**Proteome of whole Arabidopsis thaliana atg5 autophagy mutant plants grown with a normal carbon supply [1-366 of 4763]**

Whole Arabidopsis thaliana plants lacking ATG5 were grown under carbon-sufficient conditions. ATG5 forms a conjugate with ATG12 that is needed to attach ATG8 to autophagosome membranes, so atg5 mutants cannot form autophagosomes and lack canonical autophagy.

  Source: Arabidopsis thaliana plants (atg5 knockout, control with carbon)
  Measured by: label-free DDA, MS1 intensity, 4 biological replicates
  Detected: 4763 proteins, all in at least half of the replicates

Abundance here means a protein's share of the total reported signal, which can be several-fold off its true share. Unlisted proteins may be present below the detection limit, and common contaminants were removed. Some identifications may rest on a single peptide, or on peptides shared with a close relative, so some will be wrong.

Rank	Gene name	Accession	Name	Share (%)
1	rbcL	O03042	Ribulose bisphosphate carboxylase large chain	7.6
2	RBCS-3B	P10798	Ribulose bisphosphate carboxylase small subunit 3B, chloroplastic	4.4
3	MS1	O50008	5-methyltetrahydropteroyltriglutamate--homocysteine methyltransferase 1	2.2
4	GAPC1	P25858	Glyceraldehyde-3-phosphate dehydrogenase GAPC1, cytosolic	2.1
5	SAHH1	O23255	Adenosylhomocysteinase 1	0.96
6	FBA8	Q9LF98	Fructose-bisphosphate aldolase 8, cytosolic	0.87
7	LOS1	Q9ASR1	Elongation factor 2	0.86
8	RBCS-1A	P10795	Ribulose bisphosphate carboxylase small subunit 1A, chloroplastic	0.84
9	At1g07940	AT1G07940	Elongation factor 1-alpha	0.84
10	RCA	P10896	Ribulose bisphosphate carboxylase/oxygenase activase, chloroplastic	0.81
11	TKL-1	Q8RWV0	Transketolase-1, chloroplastic	0.65
12	GLU1	Q9ZNZ7	Ferredoxin-dependent glutamate synthase 1, chloroplastic/mitochondrial	0.63
13	HSP70-1	P22953	Heat shock 70 kDa protein 1	0.62
14	MDH1	P93819	Malate dehydrogenase 1, cytoplasmic	0.6
15	CPN60A1	P21238	Chaperonin 60 subunit alpha 1, chloroplastic	0.6
16	HSP90-2	P55737	Heat shock protein 90-2	0.57
17	CPN60B2	Q9LJE4	Chaperonin 60 subunit beta 2, chloroplastic	0.54
18	PGK1	Q9LD57	Phosphoglycerate kinase 1, chloroplastic	0.53
19	ENO2	P25696	Bifunctional enolase 2/transcriptional activator	0.49
20	CTIMC	P48491	Triosephosphate isomerase, cytosolic	0.49
21	CICDH	Q9SRZ6	Cytosolic isocitrate dehydrogenase [NADP]	0.49
22	GRF1	P42643	14-3-3-like protein GF14 chi	0.47
23	CAT3	Q42547	Catalase-3	0.46
24	GAPA1	P25856	Glyceraldehyde-3-phosphate dehydrogenase GAPA1, chloroplastic	0.42
25	FBA2	Q944G9	Fructose-bisphosphate aldolase 2, chloroplastic	0.41
26	AT5G62700.1	AT5G62700.1	tubulin beta chain 3	0.41
27	GAPB	P25857	Glyceraldehyde-3-phosphate dehydrogenase GAPB, chloroplastic	0.4
28	GSTF9	O80852	Glutathione S-transferase F9	0.4
29	GLT1	Q9LV03	Glutamate synthase 1 [NADH], chloroplastic	0.4
30	At1g04820	AT1G04820	TORTIFOLIA 2, tubulin alpha-4 chain	0.38
31	ARP1	P17094	Large ribosomal subunit protein uL3z	0.37
32	APX1	Q05431	L-ascorbate peroxidase 1, cytosolic	0.36
33	BCA2	P42737	Beta carbonic anhydrase 2, chloroplastic	0.35
34	CLPC1	Q9FI56	Chaperone protein ClpC1, chloroplastic	0.35
35	ACT7	P53492	Actin-7	0.34
36	TUFA	P17745	Elongation factor Tu, chloroplastic	0.33
37	PPC1	Q9MAH0	Phosphoenolpyruvate carboxylase 1	0.33
38	RPS4B	P49204	Small ribosomal subunit protein eS4y	0.33
39	TRX3	Q42403	Thioredoxin H3	0.33
40	CPN20	O65282	20 kDa chaperonin, chloroplastic	0.33
41	CAT2	P25819	Catalase-2	0.31
42	GSTF2	P46422	Glutathione S-transferase F2	0.31
43	GLN2	Q43127	Glutamine synthetase, chloroplastic/mitochondrial	0.31
44	PGK3	Q9SAJ4	Phosphoglycerate kinase 3, cytosolic	0.31
45	NSP1	Q9SDM9	Thiohydroximate-O-sulfate sulfur/sulfate-lyase (nitrile-forming) NSP1	0.29
46	SAM1	P23686	S-adenosylmethionine synthase 1	0.29
47	At3g58610	Q05758	Ketol-acid reductoisomerase, chloroplastic	0.28
48	RPSaA	Q08682	Small ribosomal subunit protein uS2z	0.28
49	At5g08680	Q9C5A9	ATP synthase subunit beta-3, mitochondrial	0.28
50	RPL4A	Q9SF40	Large ribosomal subunit protein uL4z	0.28
51	SHM4	O23254	Serine hydroxymethyltransferase 4	0.28
52	GSTF10	P42761	Glutathione S-transferase F10	0.27
53	RPL7AA	P49692	Large ribosomal subunit protein eL8z	0.27
54	CYP20-3	P34791	Peptidyl-prolyl cis-trans isomerase CYP20-3, chloroplastic	0.26
55	ADK1	Q9SF85	Adenosine kinase 1	0.26
56	HSP70-6	Q9STW6	Heat shock 70 kDa protein 6, chloroplastic	0.26
57	RPL7B	P60040	Large ribosomal subunit protein uL30y	0.25
58	ANN1	Q9SYT0	Annexin D1	0.25
59	RPS18A	P34788	Small ribosomal subunit protein uS13z/uS13y/uS13x	0.25
60	MDAR5	P92947	Monodehydroascorbate reductase, chloroplastic/mitochondrial	0.25
61	AAC1	P31167	ADP,ATP carrier protein 1, mitochondrial	0.25
62	RACK1A	O24456	Small ribosomal subunit protein RACK1z	0.25
63	RPL9B	P49209	Large ribosomal subunit protein uL6z/uL6y	0.25
64	GLO2	Q9LRS0	Glycolate oxidase 2	0.24
65	FSD1	P21276	Superoxide dismutase [Fe] 1, chloroplastic	0.24
66	RPS8A	Q93VG5	Small ribosomal subunit protein eS8z	0.24
67	RPS9B	Q9LXG1	Small ribosomal subunit protein uS4z	0.24
68	At4g23670	AT4G23670	Bet v I/Major latex protein domain-containing protein	0.23
69	ACO1	Q42560	Aconitate hydratase 1	0.23
70	CYP18-4	Q42406	Peptidyl-prolyl cis-trans isomerase CYP18-4	0.23
71	RPS2C	P49688	Small ribosomal subunit protein uS5x	0.23
72	atpB	P19366	ATP synthase subunit beta, chloroplastic	0.22
73	RPS3B	Q9M339	Small ribosomal subunit protein uS3y	0.22
74	RPL12A	P36210	Large ribosomal subunit protein bL12cz	0.21
75	UGP2	Q9M9P3	UTP--glucose-1-phosphate uridylyltransferase 2	0.21
76	OASA1	P47998	Cysteine synthase 1	0.21
77	GSTU20	Q8L7C9	Glutathione S-transferase U20	0.21
78	PBP1	O04314	PYK10-binding protein 1	0.21
79	ASP2	P46645	Aspartate aminotransferase, cytoplasmic isozyme 1	0.21
80	GGAT1	Q9LR30	Glutamate--glyoxylate aminotransferase 1	0.2
81	CDC48A	P54609	Cell division control protein 48 homolog A	0.2
82	RPL18AB	P51418	Large ribosomal subunit protein eL20y	0.2
83	METK4	Q9LUT2	S-adenosylmethionine synthase 4	0.2
84	NDK1	P39207	Nucleoside diphosphate kinase 1	0.2
85	BAS1	Q96291	2-Cys peroxiredoxin BAS1, chloroplastic	0.2
86	TGG1	P37702	Myrosinase 1	0.2
87	RPS27AB	P59232	Ubiquitin-ribosomal protein eS31y fusion protein	0.2
88	HSP90-5	Q9SIF2	Heat shock protein 90-5, chloroplastic	0.2
89	RGP1	Q9SRT9	UDP-arabinopyranose mutase 1	0.2
90	TIF4A-2	P41377	Eukaryotic initiation factor 4A-2	0.2
91	RPL8A	P46286	Large ribosomal subunit protein uL2z	0.19
92	AAE3	Q9SMT7	Oxalate--CoA ligase	0.19
93	RPL11A	P42795	Large ribosomal subunit protein uL5z	0.19
94	RPS13A	P59223	Small ribosomal subunit protein uS15z	0.18
95	RPL23A	P49690	Large ribosomal subunit protein uL14x/uL14z/uL14y	0.18
96	MS2	Q9SRV5	5-methyltetrahydropteroyltriglutamate--homocysteine methyltransferase 2	0.18
97	MLP328	Q9ZVF3	MLP-like protein 328	0.18
98	RPS3AA	Q9CAV0	Small ribosomal subunit protein eS1z	0.18
99	PPC2	Q5GM68	Phosphoenolpyruvate carboxylase 2	0.18
100	RPL15A	O23515	Large ribosomal subunit protein eL15z	0.17
101	CHC1	Q0WNJ6	Clathrin heavy chain 1	0.17
102	NAI2	Q9LSB4	TSA1-like protein	0.17
103	CYSC1	Q9S757	Bifunctional L-3-cyanoalanine synthase/cysteine synthase C1, mitochondrial	0.17
104	NIR1	Q39161	Ferredoxin--nitrite reductase, chloroplastic	0.17
105	CPN60	P29197	Chaperonin CPN60, mitochondrial	0.17
106	RPP2B	Q9SLF7	Large ribosomal subunit protein P2y	0.17
107	PSBO1	P23321	Oxygen-evolving enhancer protein 1-1, chloroplastic	0.16
108	At1g32060	P25697	Phosphoribulokinase, chloroplastic	0.16
109	RPL14B	Q9T043	Large ribosomal subunit protein eL14y	0.16
110	At2g31390	Q9SID0	Probable fructokinase-1	0.16
111	MDAR1	Q9LFA3	Monodehydroascorbate reductase 1, peroxisomal	0.16
112	At3g55800	P46283	Sedoheptulose-1,7-bisphosphatase, chloroplastic	0.16
113	RPL5A	Q8LBI1	Large ribosomal subunit protein uL18z	0.16
114	ASP5	P46248	Aspartate aminotransferase, chloroplastic	0.16
115	RPS6B	P51430	Small ribosomal subunit protein eS6y	0.16
116	At2g07698	AT2G07698	ATP synthase subunit alpha, mitochondrial	0.16
117	RPL18C	Q940B0	Large ribosomal subunit protein eL18x	0.16
118	LAP1	P30184	Leucine aminopeptidase 1	0.16
119	PGM1	O04499	2,3-bisphosphoglycerate-independent phosphoglycerate mutase 1	0.16
120	RPS16A	Q9SK22	Small ribosomal subunit protein uS9z	0.16
121	RPL6C	Q9C9C5	Large ribosomal subunit protein eL6x	0.16
122	CYP19-1	Q38900	Peptidyl-prolyl cis-trans isomerase CYP19-1	0.15
123	RPL13B	P41127	Large ribosomal subunit protein eL13z	0.15
124	RPS5B	P51427	Small ribosomal subunit protein uS7y	0.15
125	At1g53240	Q9ZP06	Malate dehydrogenase 1, mitochondrial	0.15
126	VHA-A	O23654	V-type proton ATPase catalytic subunit A	0.15
127	PDIL1-1	Q9XI01	Protein disulfide isomerase-like 1-1	0.15
128	METK3	Q9SJL8	S-adenosylmethionine synthase 3	0.15
129	RAN1	P41916	GTP-binding nuclear protein Ran-1	0.15
130	At3g47520	Q9SN86	Malate dehydrogenase, chloroplastic	0.15
131	HSP70-14	Q9S7C0	Heat shock 70 kDa protein 14	0.15
132	RPP0B	Q42112	Large ribosomal subunit protein uL10y	0.15
133	DHAR1	Q9FWR4	Glutathione S-transferase DHAR1, mitochondrial	0.14
134	ADH2	Q96533	Alcohol dehydrogenase class-3	0.14
135	SIR	Q9LZ66	Assimilatory sulfite reductase (ferredoxin), chloroplastic	0.14
136	PTAC16	Q9STF2	Protein PLASTID TRANSCRIPTIONALLY ACTIVE 16, chloroplastic	0.14
137	At1g57720	Q9FVT2	Probable elongation factor 1-gamma 2	0.14
138	PSBP1	Q42029	Oxygen-evolving enhancer protein 2-1, chloroplastic	0.14
139	ACT8	Q96293	Actin-8	0.14
140	NADP-ME2	Q9LYG3	NADP-dependent malic enzyme 2	0.14
141	PGD2	Q9FWA3	6-phosphogluconate dehydrogenase, decarboxylating 2	0.13
142	MTHFR1	Q9SE60	Methylenetetrahydrofolate reductase (NADH) 1	0.13
143	NIT1	P32961	Nitrilase 1	0.13
144	atpA	P56757	ATP synthase subunit alpha, chloroplastic	0.13
145	RPL13AB	Q9LRX8	Large ribosomal subunit protein uL13y	0.13
146	GLDP1	Q94B78	Glycine dehydrogenase (decarboxylating) 1, mitochondrial	0.13
147	RPS15AA	P42798	Small ribosomal subunit protein uS8z/uS8w	0.13
148	PLDALPHA1	Q38882	Phospholipase D alpha 1	0.13
149	RPI3	Q9S726	Probable ribose-5-phosphate isomerase 3, chloroplastic	0.13
150	GSTU19	Q9ZRW8	Glutathione S-transferase U19	0.13
151	GDCST	O65396	Aminomethyltransferase, mitochondrial	0.13
152	RPL10C	Q93W22	Large ribosomal subunit protein uL16x	0.13
153	AT5G13420.1	AT5G13420.1	Glc-hypersensitive mutant 2, transaldolase 2	0.12
154	GSTF8	Q96266	Glutathione S-transferase F8, chloroplastic	0.12
155	RBG7	Q03250	Glycine-rich RNA-binding protein 7	0.12
156	PRXIIE	Q949U7	Peroxiredoxin-2E, chloroplastic	0.12
157	RPL27B	Q8LCL3	Large ribosomal subunit protein eL27y	0.12
158	PGM2	Q9M9K1	Probable 2,3-bisphosphoglycerate-independent phosphoglycerate mutase 2	0.12
159	CHLI1	P16127	Magnesium-chelatase subunit ChlI-1, chloroplastic	0.12
160	At1g23190	O49299	Probable phosphoglucomutase, cytoplasmic 1	0.12
161	ASN2	Q9LV77	Asparagine synthetase [glutamine-hydrolyzing] 2	0.12
162	RPS7C	Q8LD03	Small ribosomal subunit protein eS7x	0.12
163	TCTP1	P31265	Translationally-controlled tumor protein 1	0.12
164	RPL27AB	Q9LR33	Large ribosomal subunit protein uL15y	0.12
165	GSA1	P42799	Glutamate-1-semialdehyde 2,1-aminomutase 1, chloroplastic	0.12
166	PSBQ2	Q41932	Oxygen-evolving enhancer protein 3-2, chloroplastic	0.12
167	HOL1	Q0WP12	Thiocyanate methyltransferase 1	0.12
168	MLP34	Q9SSK7	MLP-like protein 34	0.11
169	BIP2	Q39043	Heat shock 70 kDa protein BIP2	0.11
170	FBA6	Q9SJQ9	Fructose-bisphosphate aldolase 6, cytosolic	0.11
171	RHM1	Q9SYM5	Trifunctional UDP-glucose 4,6-dehydratase/UDP-4-keto-6-deoxy-D-glucose 3,5-epimerase/UDP-4-keto-L-rhamnose-reductase RHM1	0.11
172	HSP90-7	Q9STX5	Endoplasmin homolog	0.11
173	ACO2	Q41931	1-aminocyclopropane-1-carboxylate oxidase 2	0.11
174	RPS19A	Q9SGA6	Small ribosomal subunit protein eS19z	0.11
175	PGD3	Q9FFR3	6-phosphogluconate dehydrogenase, decarboxylating 3, chloroplastic	0.11
176	RPS20B	Q9STY6	Small ribosomal subunit protein uS10y	0.11
177	GLO1	Q9LRR9	Glycolate oxidase 1	0.11
178	GLN1-2	Q8LCE1	Glutamine synthetase cytosolic isozyme 1-2	0.11
179	VHA-B3	Q8W4E2	V-type proton ATPase subunit B3	0.11
180	TPP2	F4JVN6	Tripeptidyl-peptidase 2	0.11
181	PSBQ1	Q9XFT3	Oxygen-evolving enhancer protein 3-1, chloroplastic	0.11
182	RPL22B	Q9M9W1	Large ribosomal subunit protein eL22z	0.11
183	GDH2	Q38946	Glutamate dehydrogenase 2	0.1
184	FBA3	Q9ZU52	Fructose-bisphosphate aldolase 3, chloroplastic	0.1
185	OASB	P47999	Cysteine synthase, chloroplastic/chromoplastic	0.1
186	HEMC	Q43316	Porphobilinogen deaminase, chloroplastic	0.1
187	GAPC2	Q9FX54	Glyceraldehyde-3-phosphate dehydrogenase GAPC2, cytosolic	0.1
188	RPL10AA	Q8VZB9	Large ribosomal subunit protein uL1z	0.1
189	CP31A	Q04836	31 kDa ribonucleoprotein, chloroplastic	0.1
190	At2g20420	O82662	Succinate--CoA ligase [ADP-forming] subunit beta, mitochondrial	0.1
191	PGDH1	O49485	D-3-phosphoglycerate dehydrogenase 1, chloroplastic	0.1
192	PETs	Q9SZD6	Polyprotein of EF-Ts, chloroplastic	0.1
193	At1g30230	P48006	Elongation factor 1-delta 1	0.1
194	At3g52990	AT3G52990	Pyruvate kinase	0.099
195	RPS12C	Q9SKZ3	Small ribosomal subunit protein eS12y	0.099
196	BCA1	P27140	Beta carbonic anhydrase 1, chloroplastic	0.099
197	MDAR2	Q93WJ8	Monodehydroascorbate reductase 2	0.098
198	CARB	Q42601	Carbamoyl phosphate synthase arginine-specific large chain, chloroplastic	0.098
199	RPS17B	Q9SJ36	Small ribosomal subunit protein eS17y	0.097
200	LOX2	P38418	Lipoxygenase 2, chloroplastic	0.097
201	APM1	Q8VZH2	Aminopeptidase M1	0.096
202	IIL1	Q94AR8	3-isopropylmalate dehydratase large subunit, chloroplastic	0.096
203	CPEFG	Q9SI75	Elongation factor G, chloroplastic	0.096
204	RBCS-1B	P10796	Ribulose bisphosphate carboxylase small subunit 1B, chloroplastic	0.096
205	RPL17A	Q93VI3	Large ribosomal subunit protein uL22z	0.095
206	RPS14A	Q9SIH0	Small ribosomal subunit protein uS11z	0.094
207	CRT1	O04151	Calreticulin-1	0.094
208	LPD1	Q9M5K3	Dihydrolipoyl dehydrogenase 1, mitochondrial	0.094
209	CYP18-3	P34790	Peptidyl-prolyl cis-trans isomerase CYP18-3	0.093
210	PREP1	Q9LJL3	Presequence protease 1, chloroplastic/mitochondrial	0.093
211	ASP1	P46643	Aspartate aminotransferase, mitochondrial	0.093
212	RPS25E	Q9T029	Small ribosomal subunit protein eS25w	0.093
213	MLP423	Q93VR4	MLP-like protein 423	0.092
214	RH3	Q8L7S8	DEAD-box ATP-dependent RNA helicase 3, chloroplastic	0.092
215	GRF10	P48347	14-3-3-like protein GF14 epsilon	0.09
216	CAC2	O04983	Biotin carboxylase, chloroplastic	0.089
217	GLX1	O65398	Lactoylglutathione lyase GLX1	0.088
218	RPS11A	P16181	Small ribosomal subunit protein uS17z	0.088
219	THFS	Q9SPK5	Formate--tetrahydrofolate ligase	0.088
220	RPL23AA	Q8LD46	Large ribosomal subunit protein uL23z	0.087
221	FDH1	Q9S7E4	Formate dehydrogenase, chloroplastic/mitochondrial	0.086
222	OMT1	Q9FK25	Flavone 3'-O-methyltransferase 1	0.085
223	RPL32A	P49211	Large ribosomal subunit protein eL32z	0.085
224	ADH1	P06525	Alcohol dehydrogenase class-P	0.085
225	TSN2	Q9FLT0	Ribonuclease TUDOR 2	0.085
226	At1g09310	AT1G09310	SVB-like	0.084
227	At1g29880	O23627	Glycine--tRNA ligase, mitochondrial 1	0.084
228	At5g53850	Q9FN41	Probable bifunctional methylthioribulose-1-phosphate dehydratase/enolase-phosphatase E1	0.084
229	SHM1	Q9SZJ5	Serine hydroxymethyltransferase 1, mitochondrial	0.084
230	YchF1	Q9SA73	Obg-like ATPase 1	0.083
231	PKP1	Q9LIK0	Plastidial pyruvate kinase 1, chloroplastic	0.083
232	RPL6A	Q9FZ76	Large ribosomal subunit protein eL6z	0.083
233	PPA6	Q9LXC9	Soluble inorganic pyrophosphatase 6, chloroplastic	0.082
234	GSL-OH	Q9SKK4	Probable 2-oxoacid dependent dioxygenase	0.082
235	At3g12390	Q9LHG9	Nascent polypeptide-associated complex subunit alpha-like protein 1	0.082
236	RPL21A	Q43291	Large ribosomal subunit protein eL21z/eL21y	0.082
237	At2g21390	Q9SJT9	Coatomer subunit alpha-2	0.082
238	THI1	Q38814	Thiamine thiazole synthase, chloroplastic	0.081
239	GRF3	P42644	14-3-3-like protein GF14 psi	0.081
240	CLPB4	Q8VYJ7	Chaperone protein ClpB4, mitochondrial	0.081
241	GRF6	P48349	14-3-3-like protein G-BOX factor 14 lambda	0.081
242	PFP-ALPHA1	Q9SYP2	Pyrophosphate--fructose 6-phosphate 1-phosphotransferase subunit alpha 1	0.08
243	UBA1	P93028	Ubiquitin-activating enzyme E1 1	0.08
244	FBA1	Q9SJU4	Fructose-bisphosphate aldolase 1, chloroplastic	0.079
245	RPL30C	Q9LSA3	Large ribosomal subunit protein eL30x	0.079
246	ACO3	Q9SIB9	Aconitate hydratase 3, mitochondrial	0.079
247	MPA1	Q8H0S9	Puromycin-sensitive aminopeptidase	0.078
248	ML3	Q9FF98	MD-2-related lipid-recognition protein 3	0.078
249	AXS2	Q9SGE0	UDP-D-apiose/UDP-D-xylose synthase 2	0.078
250	ALAAT1	F4I7I0	Alanine aminotransferase 1, mitochondrial	0.078
251	COR47	P31168	Dehydrin COR47	0.077
252	P23-1	Q8L7U4	Co-chaperone protein p23-1	0.077
253	RPS1	Q93VC7	Small ribosomal subunit protein bS1c	0.077
254	DAP	Q93ZN9	LL-diaminopimelate aminotransferase, chloroplastic	0.077
255	RPL26A	P51414	Large ribosomal subunit protein uL24z	0.076
256	CCT3	Q84WV1	T-complex protein 1 subunit gamma	0.076
257	RPL1	Q9LY66	Large ribosomal subunit protein uL1c	0.075
258	AT5G19770.1	AT5G19770.1	tubulin alpha-3	0.074
259	PRXIIB	Q9XEX2	Peroxiredoxin-2B	0.074
260	ACLB-2	Q9FGX1	ATP-citrate synthase beta chain protein 2	0.074
261	EBP1	Q96327	ERBB-3 BINDING PROTEIN 1	0.074
262	RPS26C	Q9LYK9	Small ribosomal subunit protein eS26x	0.074
263	AT1G10630.2	AT1G10630.2	ADP-ribosylation factor A1F	0.073
264	GSH1	P46309	Glutamate--cysteine ligase, chloroplastic	0.073
265	IMDH1	Q9FMT1	3-isopropylmalate dehydrogenase 1, chloroplastic	0.073
266	HSP70-9	Q8GUM2	Heat shock 70 kDa protein 9, mitochondrial	0.073
267	HPR	Q9C9W5	Glycerate dehydrogenase HPR, peroxisomal	0.073
268	At1g09620	F4I116	Leucine--tRNA ligase, cytoplasmic	0.073
269	PSAT1	Q96255	Phosphoserine aminotransferase 1, chloroplastic	0.072
270	CCT8	Q94K05	T-complex protein 1 subunit theta	0.072
271	CCT4	Q9LV21	T-complex protein 1 subunit delta	0.072
272	TIG	Q8S9L5	Trigger factor-like protein TIG, Chloroplastic	0.072
273	At5g19510	Q9SCX3	Elongation factor 1-beta 2	0.072
274	RPL5	O04603	Large ribosomal subunit protein uL5c	0.071
275	At5g28840	Q93VR3	GDP-mannose 3,5-epimerase	0.07
276	HSP70-3	O65719	Heat shock 70 kDa protein 3	0.069
277	NDPK3	O49203	Nucleoside diphosphate kinase III, chloroplastic/mitochondrial	0.069
278	At3g13860	Q93ZM7	Chaperonin CPN60-like 2, mitochondrial	0.069
279	ALDH11A3	Q1WIQ6	NADP-dependent glyceraldehyde-3-phosphate dehydrogenase	0.069
280	NMT3	Q9C6B9	Phosphoethanolamine N-methyltransferase 3	0.067
281	RPN1A	Q9SIV2	26S proteasome non-ATPase regulatory subunit 2 homolog A	0.067
282	RPL4D	P49691	Large ribosomal subunit protein uL4y	0.067
283	RPL3A	Q9SKX4	Large ribosomal subunit protein uL3c	0.067
284	At4g23680	AT4G23680	Bet v I/Major latex protein domain-containing protein	0.067
285	NTR2	Q39242	Thioredoxin reductase 2	0.067
286	rps3	P56798	Small ribosomal subunit protein uS3c	0.067
287	PDH2	Q38799	Pyruvate dehydrogenase E1 component subunit beta-1, mitochondrial	0.067
288	CFBP1	P25851	Fructose-1,6-bisphosphatase 1, chloroplastic	0.066
289	FOLD2	Q9LHH7	Bifunctional protein FolD 2	0.065
290	GAD2	Q42472	Glutamate decarboxylase 2	0.064
291	CCaP1	Q9SXE9	Cytosolic calcium-binding protein 1	0.064
292	OOP	Q94AM1	Organellar oligopeptidase A, chloroplastic/mitochondrial	0.064
293	APA1	O65390	Aspartic proteinase A1	0.064
294	GSTU1	Q9ZW30	Glutathione S-transferase U1	0.064
295	RPL37AC	Q8RXU5	Large ribosomal subunit protein eL43y	0.063
296	UXS3	Q9FIE8	UDP-glucuronic acid decarboxylase 3	0.063
297	RPN3A	Q9LNU4	26S proteasome non-ATPase regulatory subunit 3 homolog A	0.063
298	At2g37660	O80934	Uncharacterized protein At2g37660, chloroplastic	0.063
299	PFP-BETA1	Q8W4M5	Pyrophosphate--fructose 6-phosphate 1-phosphotransferase subunit beta 1	0.063
300	RPL35D	Q9LZ41	Large ribosomal subunit protein uL29w	0.062
301	CSY4	P20115	Citrate synthase 4, mitochondrial	0.062
302	RPS27B	Q9M2F1	Small ribosomal subunit protein eS27y	0.062
303	At5g11200	AT5G11200	homolog of human UAP56 b	0.062
304	rps2	P56797	Small ribosomal subunit protein uS2c	0.062
305	RPL11	Q9MAP3	Large ribosomal subunit protein uL11c	0.062
306	RPL34A	Q42351	Large ribosomal subunit protein eL34z	0.062
307	BGLU23	Q9SR37	Beta-glucosidase 23	0.061
308	RPS23A	Q9SF35	Small ribosomal subunit protein uS12z	0.061
309	CCT6A	Q9M888	T-complex protein 1 subunit zeta 1	0.061
310	AED3	O04496	Aspartyl protease AED3	0.061
311	ALATS	P36428	Alanine--tRNA ligase	0.061
312	RPL6	O23049	Large ribosomal subunit protein uL6c	0.061
313	DJ1F	Q9M1G8	DJ-1 protein homolog F	0.061
314	PRF2	Q42418	Profilin-2	0.06
315	ACCT2	Q8S4Y1	Acetyl-CoA acetyltransferase 2	0.06
316	RPL4	O50061	Large ribosomal subunit protein uL4c	0.06
317	CCT7	Q9SF16	T-complex protein 1 subunit eta	0.06
318	LHCB1.3	P04778	Chlorophyll a-b binding protein 1, chloroplastic	0.06
319	At2g18110	Q9SI20	Elongation factor 1-delta 2	0.06
320	MPT3	Q9FMU6	Mitochondrial phosphate carrier protein 3, mitochondrial	0.059
321	ASP3	P46644	Aspartate aminotransferase 3, chloroplastic	0.059
322	RPL24A	Q42347	Large ribosomal subunit protein eL24z	0.059
323	RPS13	P42732	Small ribosomal subunit protein uS13c	0.059
324	TUBB9	P29517	Tubulin beta-9 chain	0.058
325	PKP2	Q9FLW9	Plastidial pyruvate kinase 2	0.058
326	LTA2	Q9SQI8	Dihydrolipoyllysine-residue acetyltransferase component 4 of pyruvate dehydrogenase complex, chloroplastic	0.058
327	UGD4	Q9FM01	UDP-glucose 6-dehydrogenase 4	0.058
328	GSTF7	Q9SRY5	Glutathione S-transferase F7	0.058
329	GER3	P94072	Germin-like protein subfamily 3 member 3	0.058
330	CPX1	Q9LR75	Coproporphyrinogen-III oxidase 1, chloroplastic	0.058
331	At4g34450	Q0WW26	Coatomer subunit gamma	0.057
332	RPL9	P25864	Large ribosomal subunit protein bL9c	0.057
333	DJ1A	Q9FPF0	Protein DJ-1 homolog A	0.057
334	RBG8	Q03251	Glycine-rich RNA-binding protein 8	0.057
335	DXS	Q38854	1-deoxy-D-xylulose-5-phosphate synthase, chloroplastic	0.057
336	At3g26450	AT3G26450	Major latex protein, putative	0.057
337	CCT2	Q940P8	T-complex protein 1 subunit beta	0.057
338	RPS24A	Q9SS17	Small ribosomal subunit protein eS24z	0.057
339	RPN2A	O48844	26S proteasome non-ATPase regulatory subunit 1 homolog A	0.056
340	RPN5A	Q9FIB6	26S proteasome non-ATPase regulatory subunit 12 homolog A	0.056
341	At5g63680	AT5G63680	Pyruvate kinase	0.056
342	RPL28A	O82204	Large ribosomal subunit protein eL28z	0.056
343	AT5G19820.1	AT5G19820.1	EMBRYO DEFECTIVE 2734, (karyopherin enabling the transport of the cytoplasmic HYL1	0.056
344	CCH	O82089	Copper transport protein CCH	0.056
345	RPS16B	Q9M8X9	Small ribosomal subunit protein uS9y	0.056
346	ELF5A-2	Q93VP3	Eukaryotic translation initiation factor 5A-2	0.055
347	GDI1	Q96254	Guanosine nucleotide diphosphate dissociation inhibitor 1	0.055
348	DHAD	Q9LIR4	Dihydroxy-acid dehydratase, chloroplastic	0.055
349	PAB8	Q9FXA2	Polyadenylate-binding protein 8	0.055
350	RPT6A	Q9C5U3	26S proteasome regulatory subunit 8 homolog A	0.055
351	RPL13AA	Q9SFU1	Large ribosomal subunit protein uL13z	0.055
352	PAP13	Q8S9M1	Probable plastid-lipid-associated protein 13, chloroplastic	0.054
353	RPL7C	P60039	Large ribosomal subunit protein uL30x	0.054
354	rps4	P56799	Small ribosomal subunit protein uS4c	0.054
355	BCA4	Q94CE4	Beta carbonic anhydrase 4	0.054
356	RPS2A	Q8L8Y0	Small ribosomal subunit protein uS5z	0.054
357	LYSA2	Q94A94	Diaminopimelate decarboxylase 2, chloroplastic	0.054
358	MOD1	Q9SLA8	Enoyl-[acyl-carrier-protein] reductase [NADH], chloroplastic	0.054
359	IMPA2	F4JL11	Importin subunit alpha-2	0.054
360	RPS10C	Q9LTF2	Small ribosomal subunit protein eS10x	0.054
361	CP29A	Q43349	29 kDa ribonucleoprotein, chloroplastic	0.054
362	FMOGS-OX3	Q9SXE1	Flavin-containing monooxygenase FMO GS-OX3	0.053
363	ACBP6	P57752	Acyl-CoA-binding domain-containing protein 6	0.053
364	ADF3	Q9ZSK4	Actin-depolymerizing factor 3	0.053
365	PAG1	O23715	Proteasome subunit alpha type-3	0.053
366	rps5	P93014	Small ribosomal subunit protein uS5c	0.053

As in other leafy tissue, Rubisco subunits lead, followed by methionine synthase, cytosolic GAPC1 and core metabolic enzymes and chaperones.